SMARCA4 (BRG1) immunoprecipitation from human NL20 bronchial epithelial cells

Endogenous SMARCA4, also called BRG1, was immunoprecipitated from NL20, a non-tumorigenic human bronchial epithelial cell line, and compared with a control pull-down using non-specific IgG. SMARCA4 is one of the two alternative ATPase subunits of mammalian SWI/SNF chromatin-remodelling complexes, and its gene is frequently mutated in lung adenocarcinoma. Proteins enriched over the IgG control are candidate members or partners of the SWI/SNF complexes that form in lung epithelial cells.

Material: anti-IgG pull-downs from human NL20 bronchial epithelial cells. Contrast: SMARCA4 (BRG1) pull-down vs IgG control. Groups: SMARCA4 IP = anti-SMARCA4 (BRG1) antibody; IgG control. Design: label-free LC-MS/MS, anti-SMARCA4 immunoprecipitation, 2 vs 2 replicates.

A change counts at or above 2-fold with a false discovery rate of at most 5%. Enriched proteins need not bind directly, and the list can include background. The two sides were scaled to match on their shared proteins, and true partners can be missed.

Of 234 proteins compared, 13 were enriched.

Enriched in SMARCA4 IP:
Decreased expression in renal and prostate cancer protein (DERPC): 2100x, 2/2 agree, q=3e-05; SWI/SNF complex subunit SMARCC1 (SMARCC1): 340x, 2/2 agree, q=0.001; Actin-like protein 6A (ACTL6A): 310x, 2/2 agree, q=0.005; SWI/SNF complex subunit SMARCC2 (SMARCC2): 200x, 2/2 agree, q=0.001; SWI/SNF-related matrix-associated actin-dependent regulator of chromatin subfamily A member 4 (SMARCA4): 190x, 2/2 agree, q=0.0007; AT-rich interactive domain-containing protein 1A (ARID1A): 11x, 2/2 agree, q=0.05.

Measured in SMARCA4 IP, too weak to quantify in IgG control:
Zinc finger MIZ domain-containing protein 1 (ZMIZ1): 2/2 replicates; BRD4-interacting chromatin-remodeling complex-associated protein (BICRA): 2/2 replicates; B-cell CLL/lymphoma 7 protein family member C (BCL7C): 2/2 replicates; Bromodomain-containing protein 7 (BRD7): 2/2 replicates; AT-rich interactive domain-containing protein 2 (ARID2): 2/2 replicates; Bromodomain-containing protein 9 (BRD9): 2/2 replicates; Zinc finger protein DPF3 (DPF3): 2/2 replicates.

The enriched proteins are mostly SWI/SNF subunits: core scaffold and actin-related subunits (SMARCC1, SMARCC2, ACTL6A), ARID1A of canonical BAF, ARID2 and BRD7 of the PBAF form, and BRD9 and BICRA of the non-canonical GBAF form. This suggests that SMARCA4 takes part in all three major SWI/SNF complex classes in these cells. DPF3 and BCL7C, accessory subunits, were found only with the SMARCA4 antibody.